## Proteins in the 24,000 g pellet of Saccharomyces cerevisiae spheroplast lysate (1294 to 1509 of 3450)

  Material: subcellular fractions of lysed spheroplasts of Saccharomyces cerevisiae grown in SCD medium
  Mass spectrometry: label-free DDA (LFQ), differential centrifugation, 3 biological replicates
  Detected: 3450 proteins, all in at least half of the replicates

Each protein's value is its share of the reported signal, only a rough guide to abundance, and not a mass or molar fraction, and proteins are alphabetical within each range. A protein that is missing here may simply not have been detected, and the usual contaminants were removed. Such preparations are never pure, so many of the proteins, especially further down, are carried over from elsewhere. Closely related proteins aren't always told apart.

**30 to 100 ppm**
  ADD37, Alpha1-proteinase inhibitor-degradation deficient protein 37	annotated in: cytoplasm
  ADE4, Amidophosphoribosyltransferase
  ADP1, Probable ATP-dependent permease	annotated in: endoplasmic reticulum
  AFG2, ATPase family gene 2 protein	annotated in: cytoplasm
  AKL1, Serine/threonine-protein kinase AKL1
  APD1, Actin patches distal protein 1	annotated in: cytoplasm and nucleus
  APL2, AP-1 complex subunit beta-1	annotated in: cell membrane and membrane
  APL4, AP-1 complex subunit gamma-1	annotated in: cytoplasm and Golgi
  ARA1, D-arabinose dehydrogenase [NAD(P)+] heavy chain	annotated in: cytoplasm
  ARO7, Chorismate mutase	annotated in: cytoplasm
  ARP5, Actin-related protein 5	annotated in: nucleus
  ARP8, Actin-like protein ARP8	annotated in: nucleus and cytoplasm
  ASP1, L-asparaginase 1	annotated in: cytoplasm
  ATF2, Alcohol O-acetyltransferase 2	annotated in: lipid droplet and endoplasmic reticulum
  ATX2, Metal homeostasis factor ATX2	annotated in: Golgi
  BCP1, Protein BCP1	annotated in: cytoplasm and nucleus
  BPT1, Bile pigment transporter 1	annotated in: vacuole
  BRE1, E3 ubiquitin-protein ligase BRE1	annotated in: nucleus
  BSC6, Bypass of stop codon protein 6	annotated in: Golgi
  BUD2, Inhibitory regulator protein BUD2/CLA2
  BUD20, Bud site selection protein 20	annotated in: nucleus and cytoplasm
  BUG1, Binder of USO1 and GRH1 protein 1	annotated in: cytoplasm and Golgi
  BUL2, Ubiquitin ligase-binding protein BUL2	annotated in: cytoplasm
  CBF2, Centromere DNA-binding protein complex CBF3 subunit A	annotated in: nucleus and chromosome
  CBK1, Serine/threonine-protein kinase CBK1
  CDC55, Protein phosphatase PP2A regulatory subunit B
  CFT2, Cleavage factor two protein 2	annotated in: nucleus
  CLA4, Serine/threonine-protein kinase CLA4
  COG2, Conserved oligomeric Golgi complex subunit 2	annotated in: Golgi
  COT1, Vacuolar zinc transporter COT1	annotated in: vacuole
  CRM2, Homeostatic regulator of DAG	annotated in: vacuole and mitochondrion
  CUE5, Ubiquitin-binding protein CUE5	annotated in: cytoplasm
  DET1, Broad-range acid phosphatase DET1	annotated in: cytoplasm and nucleus
  DHR2, Probable ATP-dependent RNA helicase DHR2	annotated in: nucleus and nucleolus
  DNF2, Phospholipid-transporting ATPase DNF2	annotated in: cell membrane
  DPH5, Diphthine methyl ester synthase	annotated in: cytoplasm
  DPL1, Sphingosine-1-phosphate lyase	annotated in: endoplasmic reticulum
  DUS3, tRNA-dihydrouridine(47) synthase [NAD(P)(+)]	annotated in: cytoplasm and nucleus
  ECM1, Shuttling pre-60S factor ECM1	annotated in: nucleus and nucleolus
  EDC3, Enhancer of mRNA-decapping protein 3	annotated in: cytoplasm and p-body
  EFM1, Protein-lysine N-methyltransferase EFM1	annotated in: cytoplasm
  EFM5, Protein-lysine N-methyltransferase EFM5	annotated in: cytoplasm
  ELP2, Elongator complex protein 2	annotated in: cytoplasm and nucleus
  ELP6, Elongator complex protein 6	annotated in: cytoplasm and nucleus
  END3, Actin cytoskeleton-regulatory complex protein END3	annotated in: cell membrane and endosome membrane
  ENT3, Epsin-3	annotated in: cytoplasm and Golgi
  FMP30, N-acyl-phosphatidylethanolamine-hydrolyzing phospholipase D, mitochondrial	annotated in: mitochondrion
  FOB1, DNA replication fork-blocking protein FOB1	annotated in: nucleus and nucleolus
  FUN30, ATP-dependent helicase FUN30	annotated in: nucleus and chromosome
  GAT1, Transcriptional regulatory protein GAT1	annotated in: nucleus
  GCD7, Translation initiation factor eIF2B subunit beta	annotated in: cytoplasm and cytosol
  GCN2, eIF-2-alpha kinase GCN2	annotated in: cytoplasm
  GIN4, Serine/threonine-protein kinase GIN4	annotated in: cytoplasm and bud neck
  GPB2, Guanine nucleotide-binding protein subunit beta 2	annotated in: cytoplasm and mitochondrion
  GPX2, Glutathione peroxidase-like peroxiredoxin 2	annotated in: cytoplasm and nucleus
  GRX1, Glutaredoxin-1	annotated in: cytoplasm and nucleus
  HEL2, E3 ubiquitin-protein ligase HEL2	annotated in: cytoplasm
  HEM2, Delta-aminolevulinic acid dehydratase
  HIP1, Histidine permease	annotated in: membrane
  HMG1, 3-hydroxy-3-methylglutaryl-coenzyme A reductase 1	annotated in: endoplasmic reticulum and nucleus
  HMT1, Protein arginine N-methyltransferase 1	annotated in: nucleus
  HOS3, Histone deacetylase HOS3	annotated in: nucleus
  HPA3, D-amino-acid N-acetyltransferase HPA3	annotated in: cytoplasm and nucleus
  HRB1, Serine/arginine (SR)-type shuttling mRNA binding protein HRB1	annotated in: cytoplasm and nucleus
  HSH155, U2 snRNP component HSH155	annotated in: nucleus
  HSL7, Protein arginine N-methyltransferase HSL7	annotated in: bud neck
  HUL5, E3 ubiquitin-protein ligase HUL5	annotated in: cytoplasm and cytosol
  IDI1, Isopentenyl-diphosphate delta-isomerase	annotated in: cytoplasm
  IKI1, Elongator complex protein 5	annotated in: cytoplasm and nucleus
  IOC3, ISWI one complex protein 3	annotated in: nucleus
  IPI1, Pre-rRNA-processing protein IPI1	annotated in: nucleus
  IRA1, Inhibitory regulator protein IRA1	annotated in: cytoplasm
  IRA2, Inhibitory regulator protein IRA2	annotated in: cytoplasm
  IRC22, Increased recombination centers protein 22	annotated in: endoplasmic reticulum
  IRR1, Cohesin subunit SCC3	annotated in: nucleus and chromosome
  IST2, Increased sodium tolerance protein 2	annotated in: cell membrane
  IXR1, Intrastrand cross-link recognition protein	annotated in: nucleus
  JIP5, WD repeat-containing protein JIP5	annotated in: nucleus and nucleolus
  LDB7, Chromatin structure-remodeling complex protein RSC14	annotated in: nucleus
  LRP1, Exosome complex protein LRP1	annotated in: nucleus
  LYS9, Saccharopine dehydrogenase [NADP(+), L-glutamate-forming]
  MCM2, DNA replication licensing factor MCM2	annotated in: nucleus
  MDG1, Signal transduction protein MDG1	annotated in: cell membrane
  MNT3, Alpha-1,3-mannosyltransferase MNT3	annotated in: Golgi
  MPD2, Protein disulfide isomerase MPD2	annotated in: endoplasmic reticulum
  MSH2, DNA mismatch repair protein MSH2	annotated in: nucleus
  MSI1, Histone-binding protein MSI1	annotated in: cytoplasm and nucleus
  MYO4, Myosin-4	annotated in: bud
  MYO5, Myosin-5	annotated in: cytoplasm and cytoskeleton
  NSP1, Nucleoporin NSP1	annotated in: nucleus and nuclear pore complex
  NTH1, Cytosolic neutral trehalase	annotated in: cytoplasm
  NUT1, Mediator of RNA polymerase II transcription subunit 5	annotated in: nucleus
  OPI3, Phosphatidyl-N-methylethanolamine N-methyltransferase	annotated in: endoplasmic reticulum and mitochondrion
  OST2, Dolichyl-diphosphooligosaccharide--protein glycosyltransferase subunit OST2	annotated in: endoplasmic reticulum
  PAP1, Poly(A) polymerase	annotated in: nucleus
  PFD1, Prefoldin subunit 1	annotated in: cytoplasm
  PFY1, Profilin	annotated in: cytoplasm and cytoskeleton
  PGA3, Plasma membrane-associated coenzyme Q6 reductase PGA3	annotated in: cell membrane and endoplasmic reticulum
  PGM1, Phosphoglucomutase 1	annotated in: cytoplasm
  PIN2, [PSI+] induction protein 2	annotated in: membrane
  PNT1, Pentamidine resistance factor, mitochondrial	annotated in: mitochondrion
  POP2, Poly(A) ribonuclease POP2	annotated in: cytoplasm and nucleus
  PPX1, Polyphosphatase
  PPZ1, Serine/threonine-protein phosphatase PP-Z1
  PRE3, Proteasome subunit beta type-1	annotated in: cytoplasm and nucleus
  PRE7, Proteasome subunit beta type-6	annotated in: cytoplasm and nucleus
  PSE1, Importin subunit beta-3	annotated in: cytoplasm and nucleus
  PST2, Protoplast secreted protein 2	annotated in: secreted
  PTA1, Pre-tRNA-processing protein PTA1	annotated in: nucleus
  PUP2, Proteasome subunit alpha type-5	annotated in: cytoplasm and nucleus
  PUP3, Proteasome subunit beta type-3	annotated in: cytoplasm and nucleus
  RAD27, Flap endonuclease 1	annotated in: nucleus and nucleolus
  RAD3, General transcription and DNA repair factor IIH helicase subunit XPD/RAD3	annotated in: nucleus
  RAF1, Trans-acting factor D
  RAI1, Decapping nuclease RAI1	annotated in: nucleus
  RAT1, 5'-3' exoribonuclease 2	annotated in: nucleus
  RBL2, Tubulin-specific chaperone A	annotated in: cytoplasm and cytoskeleton
  RCM1, 25S rRNA (cytosine(2278)-C(5))-methyltransferase	annotated in: nucleus and nucleolus
  RDH54, DNA repair and recombination protein RDH54	annotated in: nucleus
  RDL1, Thiosulfate:glutathione sulfurtransferase	annotated in: mitochondrion
  REH1, Cytoplasmic 60S subunit biogenesis factor REH1	annotated in: cytoplasm
  RGP1, Guanine nucleotide exchange factor subunit RGP1	annotated in: Golgi
  RIO2, Serine/threonine-protein kinase RIO2	annotated in: cytoplasm and nucleus
  RPB11, DNA-directed RNA polymerase II subunit RPB11	annotated in: nucleus
  RPB4, DNA-directed RNA polymerase II subunit RPB4	annotated in: nucleus and cytoplasm
  RPN1, 26S proteasome regulatory subunit RPN1
  RPN12, 26S proteasome regulatory subunit RPN12
  RPN9, 26S proteasome regulatory subunit RPN9
  RPT4, 26S proteasome subunit RPT4
  RPT5, 26S proteasome regulatory subunit 6A	annotated in: cytoplasm and nucleus
  RPT6, 26S proteasome regulatory subunit 8 homolog	annotated in: cytoplasm and nucleus
  RQC2, Ribosome quality control complex subunit 2	annotated in: cytoplasm
  RRP17, Ribosomal RNA-processing protein 17	annotated in: nucleus and nucleolus
  RRP4, Exosome complex component RRP4	annotated in: cytoplasm and nucleus
  RRP42, Exosome complex component RRP42	annotated in: cytoplasm and nucleus
  RRP43, Exosome complex component RRP43	annotated in: cytoplasm and nucleus
  RRP45, Exosome complex component RRP45	annotated in: cytoplasm and nucleus
  RRT14, Regulator of rDNA transcription protein 14	annotated in: nucleus and nucleolus
  RSC3, Chromatin structure-remodeling complex protein RSC3	annotated in: nucleus
  RSC58, Chromatin structure-remodeling complex protein RSC58	annotated in: nucleus
  RSN1, Uncharacterized protein RSN1	annotated in: membrane
  RTC5, Restriction of telomere capping protein 5	annotated in: cytoplasm
  RTT102, Regulator of Ty1 transposition protein 102	annotated in: nucleus
  SAM4, Homocysteine S-methyltransferase 2	annotated in: cytoplasm and nucleus
  SCD6, Protein SCD6	annotated in: cytoplasm and p-body
  SCJ1, DnaJ-related protein SCJ1	annotated in: endoplasmic reticulum
  SCL1, Proteasome subunit alpha type-1	annotated in: cytoplasm and nucleus
  SCW10, Probable family 17 glucosidase SCW10	annotated in: secreted and cell wall
  SDS3, Transcriptional regulatory protein SDS3	annotated in: nucleus
  SEC1, Protein transport protein SEC1
  SEC16, COPII coat assembly protein SEC16	annotated in: endoplasmic reticulum
  SEC7, ADP-ribosylation factor guanine nucleotide-exchange factor SEC7	annotated in: cytoplasm and Golgi
  SER3, D-3-phosphoglycerate dehydrogenase 1
  SET2, Histone-lysine N-methyltransferase, H3 lysine-36 specific	annotated in: nucleus and chromosome
  SFT1, Protein transport protein SFT1	annotated in: Golgi
  SGF73, SAGA complex subunit SGF73	annotated in: nucleus and cytoplasm
  SHE3, SWI5-dependent HO expression protein 3	annotated in: endoplasmic reticulum
  SHS1, Seventh homolog of septin 1	annotated in: membrane and bud neck
  SIT1, Siderophore iron transporter 1	annotated in: endosome membrane
  SLA2, Protein SLA2	annotated in: cell membrane and cytoplasm
  SLM1, Phosphatidylinositol 4,5-bisphosphate-binding protein SLM1	annotated in: cell membrane
  SMC5, Structural maintenance of chromosomes protein 5	annotated in: nucleus and chromosome
  SMD1, Small nuclear ribonucleoprotein Sm D1	annotated in: nucleus and cytoplasm
  SMD2, Small nuclear ribonucleoprotein Sm D2	annotated in: nucleus and cytoplasm
  SMD3, Small nuclear ribonucleoprotein Sm D3	annotated in: cytoplasm and cytosol
  SMF2, Manganese transporter SMF2	annotated in: vacuole and vesicle
  SNF1, Carbon catabolite-derepressing protein kinase	annotated in: cytoplasm and nucleus
  SNF12, Transcription regulatory protein SNF12	annotated in: nucleus
  SNF7, Vacuolar-sorting protein SNF7	annotated in: cytoplasm and endosome membrane
  SNX3, Sorting nexin-3	annotated in: cytoplasm and Golgi
  SPN1, Transcription factor SPN1	annotated in: nucleus
  SQT1, Ribosome assembly protein SQT1
  SRB7, Mediator of RNA polymerase II transcription subunit 21	annotated in: nucleus
  SRP101, Signal recognition particle receptor subunit alpha homolog	annotated in: endoplasmic reticulum
  SRP54, Signal recognition particle subunit SRP54	annotated in: cytoplasm and endoplasmic reticulum
  SRY1, L-threo-3-hydroxyaspartate ammonia-lyase
  STE20, Serine/threonine-protein kinase STE20	annotated in: cytoplasm and nucleus
  SUB1, RNA polymerase II transcriptional coactivator SUB1	annotated in: nucleus
  SWD2, COMPASS component SWD2	annotated in: nucleus and chromosome
  TAF1, Transcription initiation factor TFIID subunit 1	annotated in: nucleus
  TAF10, SAGA complex/transcription factor TFIID complex subunit TAF10	annotated in: nucleus
  TAF2, Transcription initiation factor TFIID subunit 2	annotated in: nucleus
  TAF4, Transcription initiation factor TFIID subunit 4	annotated in: nucleus
  TCB1, Tricalbin-1	annotated in: cell membrane and endoplasmic reticulum
  TFB1, General transcription and DNA repair factor IIH subunit TFB1	annotated in: nucleus
  THI7/THI72, Thiamine transporter	annotated in: membrane
  TMN3, Transmembrane 9 superfamily member 3	annotated in: Golgi
  TOR1, Serine/threonine-protein kinase TOR1	annotated in: cell membrane and vacuole
  TPD3, Protein phosphatase PP2A regulatory subunit A
  TPS3, Trehalose synthase complex regulatory subunit TPS3	annotated in: cytoplasm
  TRM82, tRNA (guanine-N(7)-)-methyltransferase non-catalytic subunit TRM82	annotated in: nucleus
  TRS130, Trafficking protein particle complex II-specific subunit 130	annotated in: Golgi
  TRS23, Trafficking protein particle complex subunit 23	annotated in: Golgi and endoplasmic reticulum
  TRS65, Trafficking protein particle complex II-specific subunit 65	annotated in: cytoplasm and Golgi
  TSC10, 3-ketodihydrosphingosine reductase TSC10	annotated in: endoplasmic reticulum
  TVP38, Golgi apparatus membrane protein TVP38	annotated in: Golgi
  UBC13, Ubiquitin-conjugating enzyme E2 13
  URA6, Uridylate kinase	annotated in: cytoplasm and nucleus
  VPS3, Vacuolar protein sorting-associated protein 3	annotated in: cytoplasm
  VPS52, Vacuolar protein sorting-associated protein 52	annotated in: Golgi and endosome membrane
  VPS8, Vacuolar protein sorting-associated protein 8	annotated in: Golgi
  VTC1, Vacuolar transporter chaperone complex subunit 1	annotated in: vacuole and cytoplasm
  WWM1, WW domain-containing protein WWM1	annotated in: cytoplasm and nucleus
  YBR096W, Probable thioesterase YBR096W
  YBR126W-A, Uncharacterized protein YBR126W-A	annotated in: endoplasmic reticulum and membrane
  YBR220C, Uncharacterized membrane protein YBR220C	annotated in: membrane
  YET3, Endoplasmic reticulum transmembrane protein 3	annotated in: endoplasmic reticulum
  YHR127W, Uncharacterized protein YHR127W
  YLR363W-A, Uncharacterized protein YLR363W-A	annotated in: nucleus
  YMR315W, Uncharacterized protein YMR315W
  YNL134C, Uncharacterized protein YNL134C
  YNL247W, Cysteine--tRNA ligase
  YNR065C, Uncharacterized membrane glycoprotein YNR065C	annotated in: membrane
  YVC1, Calcium channel YVC1	annotated in: vacuole
  YVH1, Tyrosine-protein phosphatase YVH1
  ZRT1, Zinc-regulated transporter 1	annotated in: membrane